== PG 16:0_20:5 ==

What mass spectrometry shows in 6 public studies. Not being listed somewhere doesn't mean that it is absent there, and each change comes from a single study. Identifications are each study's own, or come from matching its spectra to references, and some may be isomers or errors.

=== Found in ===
- skeletal muscle (Danio rerio) [1 study]
- skeletal muscle (Mus musculus) [1 study]
- liver (Mus musculus) [1 study]
- lung airways (Mus musculus) [1 study]
- lung (Mus musculus) [1 study]
- lung (Mus musculus with Mycobacterium tuberculosis) [1 study]
- lung (Rattus norvegicus) [1 study]

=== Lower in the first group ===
- liver of adult male mice | chronic 10% CCl4 vs olive oil control | 1.9× (n=6)